== Proteome of rat primary breast tumor cell spheroids (rows 1–457 of 4575) ==

Primary tumor cells from a rat breast tumor were grown alone as spheroids in low-attachment culture for five days. These spheroids serve as the tumor-only reference for a three-dimensional model in which tumor cells are combined with fragments of small blood vessels taken from fat tissue.

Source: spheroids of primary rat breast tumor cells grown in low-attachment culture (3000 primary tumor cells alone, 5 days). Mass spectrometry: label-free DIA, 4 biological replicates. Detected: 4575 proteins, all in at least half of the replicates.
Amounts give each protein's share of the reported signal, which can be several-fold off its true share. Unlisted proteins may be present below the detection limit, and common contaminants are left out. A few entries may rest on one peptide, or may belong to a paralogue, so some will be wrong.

rank	symbol	description	abundance (%)	seen_in
1	Actb	Actin, cytoplasmic 1	1.8	4/4
2	S100a4	Protein S100-A4	1.6	4/4
3	Eef1a2	Elongation factor 1-alpha 2	1.3	4/4
4	ENSRNOG00000065518	phosphopyruvate hydratase	1.2	4/4
5	ENSRNOG00000068856	Glyceraldehyde 3-phosphate dehydrogenase catalytic domain-containing protein	1.2	4/4
6	Lgals1	Galectin-1	1.2	4/4
7	S100a6	Protein S100-A6	1	4/4
8	Ppia	Peptidyl-prolyl cis-trans isomerase A	0.94	4/4
9	Pkm	Pyruvate kinase PKM	0.91	4/4
10	Eno1	Alpha-enolase	0.89	4/4
11	Actbl2	Actin, beta-like 2	0.88	4/4
12	ENSRNOG00000065234	Glyceraldehyde 3-phosphate dehydrogenase NAD(P) binding domain-containing protein	0.83	4/4
13	Ldha	L-lactate dehydrogenase A chain	0.82	4/4
14	Anxa2	Annexin A2	0.76	4/4
15	LOC100363494	Ubiquitin B-like	0.73	4/4
16	ENSRNOG00000069456	phosphopyruvate hydratase	0.72	4/4
17	LOC108352348	Glyceraldehyde-3-phosphate dehydrogenase	0.69	4/4
18	AABR07030729.1	Glyceraldehyde-3-phosphate dehydrogenase	0.6	4/4
19	Eef1a1	Elongation factor 1-alpha 1	0.58	4/4
20	Eno2	Gamma-enolase	0.57	4/4
21	Prdx5	Peroxiredoxin-5, mitochondrial	0.56	4/4
22	Pgk1	Phosphoglycerate kinase 1	0.56	4/4
23	Lgals3	Galectin-3	0.55	4/4
24	AC098459.1	L-lactate dehydrogenase	0.51	3/4
25	Aldoa	Fructose-bisphosphate aldolase A	0.49	4/4
26	Tuba4a	Tubulin alpha-4A chain	0.49	4/4
27	Ywhae	14-3-3 protein epsilon	0.48	4/4
28	Ctsb	Cathepsin B	0.46	4/4
29	Nme2	Nucleoside diphosphate kinase B	0.43	4/4
30	Rab10	Ras-related protein Rab-10	0.42	4/4
31	Gapdh	Glyceraldehyde-3-phosphate dehydrogenase	0.42	4/4
32	Txn	Thioredoxin	0.42	4/4
33	LOC100362738	Pyruvate kinase	0.42	4/4
34	Rps27a-ps2	Ubiquitin-40S ribosomal protein S27a	0.41	4/4
35	Sod1	Superoxide dismutase [Cu-Zn]	0.41	4/4
36	Aldoc	Fructose-bisphosphate aldolase C	0.39	4/4
37	Mif	Macrophage migration inhibitory factor	0.39	4/4
38	Got2	Aspartate aminotransferase, mitochondrial	0.38	4/4
39	LOC679594	Similar to polyubiquitin	0.37	4/4
40	Pdia3	Protein disulfide-isomerase A3	0.37	4/4
41	Calr	Calreticulin	0.37	4/4
42	Pfn1	Profilin-1	0.36	4/4
43	Tubb6	Tubulin beta chain	0.36	4/4
44	ENSRNOG00000065048	Glyceraldehyde 3-phosphate dehydrogenase NAD(P) binding domain-containing protein	0.35	4/4
45	ENSRNOG00000062500	Peroxiredoxin C-terminal domain-containing protein	0.34	4/4
46	Tagln2	Transgelin-2	0.34	4/4
47	Prdx1	Peroxiredoxin-1	0.33	4/4
48	Hspa5	Endoplasmic reticulum chaperone BiP	0.33	4/4
49	Tuba1c	Tubulin alpha-1C chain	0.32	4/4
50	P4hb	Protein disulfide-isomerase	0.32	4/4
51	Pgam1	Phosphoglycerate mutase 1	0.32	4/4
52	Hsp90ab1	Heat shock protein HSP 90-beta	0.32	4/4
53	Krt8	Keratin, type II cytoskeletal 8	0.31	4/4
54	Hspa8	Heat shock cognate 71 kDa protein	0.31	4/4
55	A1i3	Alpha-1-inhibitor 3	0.31	4/4
56	Slc25a4	ADP/ATP translocase 1	0.3	4/4
57	Hsp90b1	Endoplasmin	0.3	4/4
58	Tubb3	Tubulin beta-3 chain	0.3	4/4
59	Tmsb4x	Thymosin beta-4	0.3	4/4
60	Hspa2	Heat shock-related 70 kDa protein 2	0.3	4/4
61	Gapdh-ps1	Glyceraldehyde-3-phosphate dehydrogenase, pseudogene 1	0.29	4/4
62	Tubb5	Tubulin beta-5 chain	0.29	4/4
63	Cfl1	Cofilin-1	0.29	4/4
64	Lrp1	Prolow-density lipoprotein receptor-related protein 1	0.29	4/4
65	Atp5f1b	ATP synthase F(1) complex catalytic subunit beta, mitochondrial	0.29	4/4
66	Calm1/Calm2/Calm3	Calmodulin-1	0.29	4/4
67	Tpi1	Triosephosphate isomerase	0.28	4/4
68	Prdx2	Peroxiredoxin-2	0.28	4/4
69	Eef2	Elongation factor 2	0.28	4/4
70	Psap	Prosaposin	0.27	4/4
71	Atp5f1a	ATP synthase F(1) complex subunit alpha, mitochondrial	0.27	4/4
72	Grn	Progranulin	0.26	4/4
73	Ywhaz	14-3-3 protein zeta/delta	0.26	4/4
74	Rps27a-ps28	Ubiquitin-40S ribosomal protein S27a	0.25	4/4
75	Ppib	Peptidyl-prolyl cis-trans isomerase B	0.25	4/4
76	ENSRNOG00000064540	Histone H2B	0.24	4/4
77	Trap1	Heat shock protein 75 kDa, mitochondrial	0.24	4/4
78	Cat	Catalase	0.24	4/4
79	Akr1b10	Aldo-keto reductase family 1, member B8	0.24	4/4
80	Anxa5	Annexin A5	0.24	4/4
81	Ldhb	L-lactate dehydrogenase B chain	0.23	4/4
82	S100a11	Protein S100-A11	0.23	4/4
83	Eif5a	Eukaryotic translation initiation factor 5A-1	0.22	4/4
84	Ywhag	14-3-3 protein gamma	0.22	4/4
85	Msn	Moesin	0.21	4/4
86	Vim	Vimentin	0.21	4/4
87	Mdh2	Malate dehydrogenase, mitochondrial	0.2	4/4
88	Ptgs1	Prostaglandin G/H synthase 1	0.19	4/4
89	AC094647.1	Similar to Aldo-keto reductase family 1, member B8	0.19	4/4
90	Hsp90aa1	Heat shock protein HSP 90-alpha	0.19	4/4
91	C3	Complement C3	0.19	4/4
92	Aco2	Aconitate hydratase, mitochondrial	0.19	4/4
93	Akr1e2	1,5-anhydro-D-fructose reductase	0.19	4/4
94	Tmx3	Thioredoxin-related transmembrane protein 3	0.19	4/4
95	Sod2	Superoxide dismutase [Mn], mitochondrial	0.19	4/4
96	Arhgdia	Rho GDP-dissociation inhibitor 1	0.18	4/4
97	Ran	GTP-binding nuclear protein Ran	0.18	4/4
98	Hspa1l	Heat shock 70 kDa protein 1-like	0.18	4/4
99	Ctsa	Carboxypeptidase	0.18	4/4
100	Gstp1	Glutathione S-transferase P	0.17	4/4
101	Ahnak	AHNAK nucleoprotein	0.17	4/4
102	Tkt	Transketolase	0.17	4/4
103	Rplp2	Large ribosomal subunit protein P2	0.16	4/4
104	Tmsb10	Thymosin beta-10	0.16	4/4
105	Arf5	ADP-ribosylation factor 5	0.16	4/4
106	Eef1g	Elongation factor 1-gamma	0.16	4/4
107	Gpnmb	Transmembrane glycoprotein NMB	0.16	4/4
108	Dpysl2	Dihydropyrimidinase-related protein 2	0.15	4/4
109	Hspd1	60 kDa heat shock protein, mitochondrial	0.15	4/4
110	Tpt1	Translationally-controlled tumor protein	0.15	4/4
111	Slc25a3	Solute carrier family 25 member 3	0.15	4/4
112	Hspb1	Heat shock protein beta-1	0.15	4/4
113	Mgst2	Microsomal glutathione S-transferase 2	0.15	4/4
114	Gsn	Gelsolin	0.15	4/4
115	Acly	ATP-citrate synthase	0.14	4/4
116	Calu	Calumenin	0.14	4/4
117	Pebp1	Phosphatidylethanolamine-binding protein 1	0.14	4/4
118	S100a10	Protein S100-A10	0.14	4/4
119	Dstn	Destrin	0.14	4/4
120	Rpl7	Large ribosomal subunit protein uL30	0.14	4/4
121	Rpl35	Large ribosomal subunit protein uL29	0.14	4/4
122	LOC120099223	High mobility group protein B1-like	0.14	4/4
123	Pgd	6-phosphogluconate dehydrogenase, decarboxylating	0.14	4/4
124	Myof	Myoferlin	0.14	4/4
125	Eif4a1	ATP-dependent RNA helicase	0.14	4/4
126	Rpl12	Large ribosomal subunit protein uL11	0.14	4/4
127	Rpl10a	Large ribosomal subunit protein uL1	0.14	4/4
128	Cd44	CD44 antigen	0.14	4/4
129	Lamp1	Lysosome-associated membrane glycoprotein 1	0.13	4/4
130	Actg1	Actin, cytoplasmic 2	0.13	4/4
131	Vat1	Synaptic vesicle membrane protein VAT-1 homolog	0.13	4/4
132	Ptma	Prothymosin alpha	0.13	4/4
133	Tubb4a	Tubulin beta chain	0.13	4/4
134	Dpp7	Dipeptidyl peptidase 2	0.13	4/4
135	Gpi	Glucose-6-phosphate isomerase	0.13	4/4
136	Arf4	ADP-ribosylation factor 4	0.13	4/4
137	Hspe1	10 kDa heat shock protein, mitochondrial	0.13	4/4
138	Rpsa	Small ribosomal subunit protein uS2	0.13	4/4
139	ENSRNOG00000063289	ADP/ATP translocase	0.13	4/4
140	Rps8	Small ribosomal subunit protein eS8	0.12	4/4
141	Mdh1	Malate dehydrogenase, cytoplasmic	0.12	4/4
142	Arf1	ADP-ribosylation factor 1	0.12	4/4
143	Tpm3	Tropomyosin alpha-3 chain	0.12	4/4
144	Dbi	Acyl-CoA-binding protein	0.12	4/4
145	LOC100910554	Histone H2A	0.12	4/4
146	Anxa1	Annexin A1	0.12	4/4
147	Rpl22	Large ribosomal subunit protein eL22	0.12	4/4
148	Cstb	Cystatin-B	0.12	4/4
149	Copg1	Coatomer subunit gamma-1	0.12	4/4
150	Serpinh1	Serpin H1	0.12	4/4
151	Tpp1	Tripeptidyl-peptidase 1	0.12	4/4
152	Hint1	Adenosine 5'-monophosphoramidase HINT1	0.12	4/4
153	Rps25	Small ribosomal subunit protein eS25	0.11	4/4
154	Park7	Parkinson disease protein 7 homolog	0.11	4/4
155	Slc25a5	ADP/ATP translocase 2	0.11	4/4
156	Rack1	Small ribosomal subunit protein RACK1	0.11	4/4
157	LOC108352207	60S ribosomal protein L35a	0.11	4/4
158	Ctsd	Cathepsin D	0.11	4/4
159	Rpl27	Large ribosomal subunit protein eL27	0.11	4/4
160	Cd63	CD63 antigen	0.11	4/4
161	Pcyox1	Prenylcysteine oxidase 1	0.11	4/4
162	Ldhal6b	L-lactate dehydrogenase	0.11	4/4
163	Eef1d	Elongation factor 1-delta	0.11	4/4
164	G6pdx	Glucose-6-phosphate 1-dehydrogenase	0.11	4/4
165	Vdac1	Non-selective voltage-gated ion channel VDAC1	0.11	4/4
166	LOC679899	40S ribosomal protein S20	0.11	4/4
167	Rps3	Small ribosomal subunit protein uS3	0.1	4/4
168	Rpl23a	Large ribosomal subunit protein uL23	0.1	4/4
169	Rps3a	Small ribosomal subunit protein eS1	0.1	4/4
170	Rpl3	Large ribosomal subunit protein uL3	0.1	4/4
171	Rps4x	Small ribosomal subunit protein eS4	0.1	4/4
172	Gdi2	Rab GDP dissociation inhibitor beta	0.1	4/4
173	Rpl15	Large ribosomal subunit protein eL15	0.1	4/4
174	Ptges3	Prostaglandin E synthase 3	0.1	4/4
175	Psma1	Proteasome subunit alpha type-1	0.1	4/4
176	Rpl13	Large ribosomal subunit protein eL13	0.1	4/4
177	Ywhaq	14-3-3 protein theta	0.1	4/4
178	Akr1b1	Aldo-keto reductase family 1 member B1	0.099	4/4
179	Cbr1	Carbonyl reductase [NADPH] 1	0.099	4/4
180	Rpl11	Large ribosomal subunit protein uL5	0.099	4/4
181	Sars1	Serine--tRNA ligase, cytoplasmic	0.099	4/4
182	Cycs	Cytochrome c, somatic	0.099	4/4
183	Gm2a	GM2 ganglioside activator	0.098	4/4
184	Glud1	Glutamate dehydrogenase 1, mitochondrial	0.096	4/4
185	ENSRNOG00000063807	40S ribosomal protein S2	0.096	4/4
186	Vcp	Transitional endoplasmic reticulum ATPase	0.096	4/4
187	Rpl14	Large ribosomal subunit protein eL14	0.096	4/4
188	Cct6a	Chaperonin containing TCP1 subunit 6A	0.095	4/4
189	Hspa9	Stress-70 protein, mitochondrial	0.095	4/4
190	Reep5	Receptor expression-enhancing protein 5	0.095	4/4
191	Rps14	Small ribosomal subunit protein uS11	0.095	4/4
192	Pdia6	Protein disulfide-isomerase A6	0.095	4/4
193	Eef1b2	Elongation factor 1-beta	0.095	4/4
194	Prdx6	Peroxiredoxin-6	0.094	4/4
195	Rplp0	Large ribosomal subunit protein uL10	0.094	4/4
196	AABR07007121.1	60S ribosomal protein L7a	0.093	4/4
197	LOC103692210	40S ribosomal protein S12	0.093	4/4
198	Rpl18	Large ribosomal subunit protein eL18	0.092	4/4
199	Eif4a3	Eukaryotic initiation factor 4A-III	0.092	4/4
200	Ptms	Parathymosin	0.092	4/4
201	Fabp5	Fatty acid-binding protein 5	0.092	4/4
202	Por	NADPH--cytochrome P450 reductase	0.092	4/4
203	Rplp1	Large ribosomal subunit protein P1	0.092	4/4
204	Rab14	Ras-related protein Rab-14	0.091	4/4
205	Cs	Citrate synthase, mitochondrial	0.091	4/4
206	Rpl17	Large ribosomal subunit protein uL22	0.091	4/4
207	Cndp2	Cytosolic non-specific dipeptidase	0.09	4/4
208	Pgrmc2	Membrane-associated progesterone receptor component 2	0.09	4/4
209	Arpc2	Actin-related protein 2/3 complex subunit 2	0.09	4/4
210	Rps2-ps13	40S ribosomal protein S2	0.089	4/4
211	Rap1b	Ras-related protein Rap-1b	0.088	4/4
212	Rab1b	Ras-related protein Rab-1B	0.088	4/4
213	ENSRNOG00000066953	60S ribosomal protein L21	0.088	4/4
214	Rpl26	Large ribosomal subunit protein uL24	0.087	4/4
215	Canx	Calnexin	0.087	4/4
216	Rtn4	Reticulon-4	0.086	4/4
217	Ube2n	Ubiquitin-conjugating enzyme E2 N	0.086	4/4
218	Rhoa	Transforming protein RhoA	0.086	4/4
219	LOC120095009	Similar to ribosomal protein L31	0.086	4/4
220	Rpl4	Large ribosomal subunit protein uL4	0.084	4/4
221	Gda	Guanine deaminase	0.084	4/4
222	Rpl6	Large ribosomal subunit protein eL6	0.084	4/4
223	Glo1	Lactoylglutathione lyase	0.083	4/4
224	Ywhab	14-3-3 protein beta/alpha	0.083	4/4
225	Tmed10	Transmembrane emp24 domain-containing protein 10	0.082	4/4
226	Rps24	Small ribosomal subunit protein eS24	0.082	4/4
227	Anxa6	Annexin A6	0.082	4/4
228	Mpi	Mannose-6-phosphate isomerase	0.082	4/4
229	Rtn3	Reticulon-3	0.081	4/4
230	Rps5	Small ribosomal subunit protein uS7	0.081	4/4
231	Rsl1d1	Ribosomal L1 domain-containing protein 1	0.08	4/4
232	Rps26	Small ribosomal subunit protein eS26	0.08	4/4
233	Ckap4	Cytoskeleton-associated protein 4	0.079	4/4
234	Tbca	Tubulin-specific chaperone A	0.079	4/4
235	Psma6	Proteasome subunit alpha type-6	0.079	4/4
236	Aprt	Adenine phosphoribosyltransferase	0.079	4/4
237	Pcp4	Calmodulin regulator protein PCP4	0.078	4/4
238	Blvrb	Biliverdin reductase B	0.078	4/4
239	Atp1a1	Sodium/potassium-transporting ATPase subunit alpha-1	0.078	4/4
240	Npc2	NPC intracellular cholesterol transporter 2	0.077	4/4
241	Set	Protein SET	0.077	4/4
242	Myl6	Myosin light polypeptide 6	0.077	4/4
243	Rab7a	Ras-related protein Rab-7a	0.076	4/4
244	Rab11b	Ras-related protein Rab-11B	0.076	4/4
245	RGD1563861	Similar to ribosomal protein L10	0.076	4/4
246	Cdc42	Cell division control protein 42 homolog	0.076	4/4
247	LOC685718	Similar to tumor protein, translationally-controlled 1	0.075	4/4
248	Cap1	Adenylyl cyclase-associated protein 1	0.075	4/4
249	Ezr	Ezrin	0.074	4/4
250	Sumo3	Small ubiquitin-related modifier 3	0.074	4/4
251	Sh3bgrl3	SH3 domain-binding glutamic acid-rich-like protein 3	0.074	4/4
252	H4c2	Histone H4	0.074	4/4
253	Rcn1	Reticulocalbin 1	0.074	4/4
254	Prmt1	Protein arginine N-methyltransferase 1	0.074	4/4
255	Psmb1	Proteasome subunit beta type-1	0.074	4/4
256	Rps18	Small ribosomal subunit protein uS13	0.074	4/4
257	Rpl5	Large ribosomal subunit protein uL18	0.074	4/4
258	Vdac3	Non-selective voltage-gated ion channel VDAC3	0.073	4/4
259	Rps10	Small ribosomal subunit protein eS10	0.073	4/4
260	Ctsc	Dipeptidyl peptidase 1	0.073	4/4
261	Lxn	Latexin	0.072	4/4
262	Pabpc1	Polyadenylate-binding protein 1	0.072	4/4
263	Arf2	ADP-ribosylation factor 2	0.072	4/4
264	Cct5	T-complex protein 1 subunit epsilon	0.072	4/4
265	Akr1a1	Aldo-keto reductase family 1 member A1	0.071	4/4
266	Rpl24	Large ribosomal subunit protein eL24	0.071	4/4
267	Vps26b	VPS26 retromer complex component B	0.071	4/4
268	Arl6ip5	PRA1 family protein 3	0.071	4/4
269	Rpl8	Large ribosomal subunit protein uL2	0.07	4/4
270	H3-3b	Histone H3.3	0.07	4/4
271	Atp5f1d	ATP synthase F(1) complex subunit delta, mitochondrial	0.07	4/4
272	Capg	Macrophage-capping protein	0.07	4/4
273	Arsb	Arylsulfatase B	0.07	4/4
274	Rpl38	Large ribosomal subunit protein eL38	0.07	4/4
275	H1-4	Histone H1.4	0.07	4/4
276	Uba1	Ubiquitin-like modifier-activating enzyme 1	0.07	4/4
277	Pttg1ip	Pituitary tumor-transforming gene 1 protein-interacting protein	0.07	4/4
278	Acat1	Acetyl-CoA acetyltransferase, mitochondrial	0.069	4/4
279	Tubb4b	Tubulin beta-4B chain	0.069	4/4
280	Fkbp1a	Peptidyl-prolyl cis-trans isomerase FKBP1A	0.068	4/4
281	Taldo1	Transaldolase	0.068	4/4
282	Clic1	Chloride intracellular channel protein 1	0.068	4/4
283	Rps7	Small ribosomal subunit protein eS7	0.068	4/4
284	Anp32b	Acidic leucine-rich nuclear phosphoprotein 32 family member B	0.068	4/4
285	Lamp2	Lysosome-associated membrane glycoprotein 2	0.068	4/4
286	Rpl30	Large ribosomal subunit protein eL30	0.067	4/4
287	Ppic	Peptidyl-prolyl cis-trans isomerase	0.067	4/4
288	Psma3	Proteasome subunit alpha type-3	0.067	4/4
289	Rps15a	Small ribosomal subunit protein uS8	0.067	4/4
290	AABR07016623.1	60S ribosomal protein L28	0.067	4/4
291	Rpl9	Large ribosomal subunit protein uL6	0.067	4/4
292	Atp5f1c	ATP synthase F(1) complex subunit gamma, mitochondrial	0.067	4/4
293	Ptgs2	Prostaglandin G/H synthase 2	0.066	4/4
294	Atp5pd	ATP synthase peripheral stalk subunit d, mitochondrial	0.066	4/4
295	Hmgb3	High mobility group box 3	0.066	4/4
296	Atp5pb	ATP synthase peripheral stalk subunit b, mitochondrial	0.065	4/4
297	Rac2	Rac family small GTPase 2	0.065	4/4
298	Gnb2	Guanine nucleotide-binding protein G(I)/G(S)/G(T) subunit beta-2	0.065	4/4
299	Upp1	Uridine phosphorylase	0.065	4/4
300	Psmd14	Proteasome 26S subunit, non-ATPase 14	0.065	4/4
301	Fscn1	Fascin	0.064	4/4
302	Rps16	Small ribosomal subunit protein uS9	0.064	4/4
303	Ak1	Adenylate kinase isoenzyme 1	0.064	4/4
304	Atp5po	ATP synthase peripheral stalk subunit OSCP, mitochondrial	0.064	4/4
305	Cd9	CD9 antigen	0.064	4/4
306	Rpl32	Large ribosomal subunit protein eL32	0.063	4/4
307	Phb1	Prohibitin 1	0.063	4/4
308	Pgrmc1	Membrane-associated progesterone receptor component 1	0.062	4/4
309	Cct2	T-complex protein 1 subunit beta	0.062	4/4
310	Rpl19	Large ribosomal subunit protein eL19	0.062	4/4
311	Anxa4	Annexin A4	0.062	4/4
312	Rps9	Small ribosomal subunit protein uS4	0.062	4/4
313	Rps20	Small ribosomal subunit protein uS10	0.061	4/4
314	Ranbp1	RAN binding protein 1	0.061	4/4
315	Naca	Nascent polypeptide associated complex subunit alpha	0.061	4/4
316	Tmx1	Thioredoxin-related transmembrane protein 1	0.061	4/4
317	Rpl39	Large ribosomal subunit protein eL39	0.06	4/4
318	Cct8	T-complex protein 1 subunit theta	0.06	4/4
319	Erp29	Endoplasmic reticulum resident protein 29	0.06	4/4
320	Aldh2	Aldehyde dehydrogenase, mitochondrial	0.06	4/4
321	Pcna	Proliferating cell nuclear antigen	0.06	4/4
322	Capn2	Calpain-2 catalytic subunit	0.06	4/4
323	Fbln1	Fibulin-1	0.06	4/4
324	Sar1b	Small COPII coat GTPase SAR1B	0.06	4/4
325	Psma5	Proteasome subunit alpha type-5	0.06	4/4
326	LOC680512	60S ribosomal protein L38	0.059	4/4
327	Nme1	Nucleoside diphosphate kinase A	0.059	4/4
328	St13	Hsc70-interacting protein	0.059	4/4
329	AABR07052519.1	60S ribosomal protein L7a	0.059	4/4
330	Cct3	T-complex protein 1 subunit gamma	0.059	4/4
331	Rpl27a	Large ribosomal subunit protein uL15	0.059	4/4
332	Lrrc59	Leucine-rich repeat-containing protein 59	0.059	4/4
333	Ahcy	Adenosylhomocysteinase	0.059	4/4
334	Rnh1	Ribonuclease inhibitor	0.059	4/4
335	Hnrnpk	Heterogeneous nuclear ribonucleoprotein K	0.059	4/4
336	Pcbp1	Poly(rC) binding protein 1	0.058	4/4
337	Psma4	Proteasome subunit alpha type-4	0.058	4/4
338	Hspa4	Heat shock 70 kDa protein 4	0.057	4/4
339	Rps15	Small ribosomal subunit protein uS19	0.057	4/4
340	Wdr1	WD repeat-containing protein 1	0.057	4/4
341	Rpl31	Large ribosomal subunit protein eL31	0.057	4/4
342	Mapre1	Microtubule-associated protein RP/EB family member 1	0.057	4/4
343	Hars1	Histidine--tRNA ligase, cytoplasmic	0.057	4/4
344	Cyb5r1	NADH-cytochrome b5 reductase 1	0.057	4/4
345	Plod1	Procollagen-lysine,2-oxoglutarate 5-dioxygenase 1	0.057	4/4
346	Hm13	Histocompatibility minor 13	0.057	4/4
347	Gdi1	Rab GDP dissociation inhibitor alpha	0.057	4/4
348	Rpl13a	Large ribosomal subunit protein uL13	0.057	4/4
349	Rpl36a	Large ribosomal subunit protein eL42	0.056	4/4
350	Rps6	Small ribosomal subunit protein eS6	0.056	4/4
351	B2m	Beta-2-microglobulin	0.056	4/4
352	Tcp1	T-complex protein 1 subunit alpha	0.056	4/4
353	Rpn1	Dolichyl-diphosphooligosaccharide--protein glycosyltransferase subunit 1	0.056	4/4
354	Hk2	Hexokinase-2	0.056	4/4
355	Rps19	Small ribosomal subunit protein eS19	0.055	4/4
356	Idh2	Isocitrate dehydrogenase [NADP], mitochondrial	0.055	4/4
357	Apod	Apolipoprotein D	0.055	4/4
358	Cox5a	Cytochrome c oxidase subunit 5A, mitochondrial	0.055	4/4
359	AABR07004876.1	Ubiquitin-like protein FUBI-like	0.055	4/4
360	Anxa7	Annexin	0.055	4/4
361	Flna	Filamin A	0.055	4/4
362	Rps11	Small ribosomal subunit protein uS17	0.055	4/4
363	Rpl34-ps1	60S ribosomal protein L34	0.054	4/4
364	Mapk1	Mitogen-activated protein kinase 1	0.054	4/4
365	Hdgf	Hepatoma-derived growth factor	0.054	4/4
366	Rab5b	RAB5B, member RAS oncogene family	0.054	4/4
367	Serpinf1	Serpin family F member 1	0.054	4/4
368	Crabp1	Cellular retinoic acid-binding protein 1	0.054	4/4
369	Ssr4	Translocon-associated protein subunit delta	0.054	4/4
370	Prdx3	Thioredoxin-dependent peroxide reductase, mitochondrial	0.054	4/4
371	AABR07063632.1	Ribosomal protein L18e/L15P domain-containing protein	0.053	4/4
372	Dcn	Decorin	0.053	4/4
373	Aldh9a1	4-trimethylaminobutyraldehyde dehydrogenase	0.053	4/4
374	Atp2a2	Sarcoplasmic/endoplasmic reticulum calcium ATPase 2	0.053	4/4
375	Pdia4	Protein disulfide-isomerase A4	0.053	4/4
376	Psma7	Proteasome subunit alpha type-7	0.053	4/4
377	Itsn1	Intersectin-1	0.053	4/4
378	Cotl1	Coactosin-like protein	0.053	4/4
379	Ube2v2	Ubiquitin-conjugating enzyme E2 variant 2	0.053	4/4
380	P16391	RT1 class I histocompatibility antigen, AA alpha chain	0.053	4/4
381	Ppid	Peptidyl-prolyl cis-trans isomerase D	0.053	4/4
382	Cisd1	CDGSH iron-sulfur domain-containing protein 1	0.053	4/4
383	ENSRNOG00000066660	Ribosomal protein L10e/L16 domain-containing protein	0.052	4/4
384	Parp9	Poly (ADP-ribose) polymerase family, member 9	0.052	4/4
385	Pafah1b2	Platelet-activating factor acetylhydrolase IB subunit alpha2	0.052	4/4
386	Dnm1l	Dynamin-1-like protein	0.052	4/4
387	Rps23	Small ribosomal subunit protein uS12	0.052	4/4
388	Cct4	T-complex protein 1 subunit delta	0.052	4/4
389	Plp2	Proteolipid protein 2	0.052	4/4
390	Idh3B	Isocitrate dehydrogenase [NAD] subunit beta, mitochondrial	0.051	4/4
391	Cbr3	Carbonyl reductase [NADPH] 3	0.051	4/4
392	Psmb3	Proteasome subunit beta type-3	0.051	4/4
393	Rps13	Small ribosomal subunit protein uS15	0.051	4/4
394	Pcbp2	Poly(rC) binding protein 2	0.051	4/4
395	Uap1l1	UDP-N-acetylglucosamine pyrophosphorylase 1 like 1	0.051	4/4
396	Ddx3x	RNA helicase	0.051	4/4
397	Snx4	Sorting nexin 4	0.05	4/4
398	Ganab	Glucosidase II alpha subunit	0.05	4/4
399	Rab1A	Ras-related protein Rab-1A	0.05	4/4
400	Vdac2	Non-selective voltage-gated ion channel VDAC2	0.05	4/4
401	Rac1	Ras-related C3 botulinum toxin substrate 1	0.05	4/4
402	Rps15a-ps3	40S ribosomal protein S15a	0.05	4/4
403	Spp1	Osteopontin	0.049	4/4
404	Cct7	T-complex protein 1 subunit eta	0.049	4/4
405	Mob1b	MOB kinase activator 1B	0.049	4/4
406	Prkcsh	Protein kinase C substrate 80K-H	0.049	4/4
407	Hexb	Beta-hexosaminidase subunit beta	0.048	4/4
408	Psme2	Proteasome activator complex subunit 2	0.048	4/4
409	P4ha1	Prolyl 4-hydroxylase subunit alpha-1	0.047	4/4
410	Rps17	Small ribosomal subunit protein eS17	0.047	4/4
411	Capza2	F-actin-capping protein subunit alpha-2	0.047	4/4
412	Atp5mg	ATP synthase F(0) complex subunit g, mitochondrial	0.047	4/4
413	Ybx3	Y-box-binding protein 3	0.047	4/4
414	Dlst	Dihydrolipoyllysine-residue succinyltransferase component of 2-oxoglutarate dehydrogenase complex, mitochondrial	0.047	4/4
415	Atxn2l	Ataxin 2-like	0.046	4/4
416	Bcap31	B-cell receptor-associated protein	0.046	4/4
417	Nap1l4	Nucleosome assembly protein 1-like 4	0.046	4/4
418	Cnpy2	Canopy FGF signaling regulator 2	0.046	4/4
419	Rps2	Small ribosomal subunit protein uS5	0.046	4/4
420	Adh5	Alcohol dehydrogenase class-3	0.046	4/4
421	Zc3h12a	Endoribonuclease ZC3H12A	0.046	4/4
422	Ubac2	UBA domain containing 2	0.046	4/4
423	Atp5f1e	ATP synthase F(1) complex subunit epsilon, mitochondrial	0.046	4/4
424	Gnai2	Guanine nucleotide-binding protein G(i) subunit alpha-2	0.045	4/4
425	Rps27	Small ribosomal subunit protein eS27	0.045	4/4
426	Atp6v1c1	V-type proton ATPase subunit C 1	0.045	4/4
427	Pls3	Plastin-3	0.045	4/4
428	Itpa	Inosine triphosphate pyrophosphatase	0.045	4/4
429	Tmed9	Transmembrane emp24 domain-containing protein 9	0.045	4/4
430	Scpep1	Retinoid-inducible serine carboxypeptidase	0.045	4/4
431	Rab33b	RAB33B, member RAS oncogene family	0.045	4/4
432	Txnl1	Thioredoxin-like protein 1	0.045	4/4
433	Ddost	Dolichyl-diphosphooligosaccharide--protein glycosyltransferase 48 kDa subunit	0.045	4/4
434	Rrbp1	Ribosome binding protein 1	0.045	4/4
435	Cpq	Carboxypeptidase Q	0.045	4/4
436	Rpl7-ps3	Ab2-073	0.045	4/4
437	Mtpn	Myotrophin	0.044	4/4
438	Shmt2	Serine hydroxymethyltransferase	0.044	4/4
439	ENSRNOG00000069381	60S ribosomal protein L21	0.044	4/4
440	Nqo1	NAD(P)H dehydrogenase [quinone] 1	0.044	4/4
441	Sfxn3	Sideroflexin-3	0.044	4/4
442	Nutf2	Nuclear transport factor 2	0.044	4/4
443	Myh9	Myosin-9	0.044	4/4
444	Fam162a	Protein FAM162A	0.044	4/4
445	Hnrnpab	Heterogeneous nuclear ribonucleoprotein A/B	0.044	4/4
446	Hk1	Hexokinase-1	0.044	4/4
447	Stip1	Stress-induced-phosphoprotein 1	0.043	4/4
448	Gaa	Lysosomal alpha-glucosidase	0.043	4/4
449	Pnp	Purine nucleoside phosphorylase	0.043	4/4
450	Rps21	Small ribosomal subunit protein eS21	0.043	4/4
451	Cltc	Clathrin heavy chain 1	0.043	4/4
452	Ywhah	14-3-3 protein eta	0.043	4/4
453	Col8a1	Collagen type VIII alpha 1 chain	0.043	4/4
454	Psmd13	26S proteasome non-ATPase regulatory subunit 13	0.043	4/4
455	Eif2s3	Eukaryotic translation initiation factor 2 subunit 3, X-linked	0.043	4/4
456	Rpl29	Large ribosomal subunit protein eL29	0.043	4/4
457	Ube2l3	Ube2l3 protein	0.042	4/4

Glycolytic enzymes (enolase, GAPDH, pyruvate kinase, lactate dehydrogenase A, phosphoglycerate kinase 1 and aldolase A) rank among the most abundant proteins, alongside actin. The calcium-binding proteins S100-A4 and S100-A6 and galectin-1 also sit near the top; S100-A4 is a well-known marker of motile, metastasis-prone tumor cells.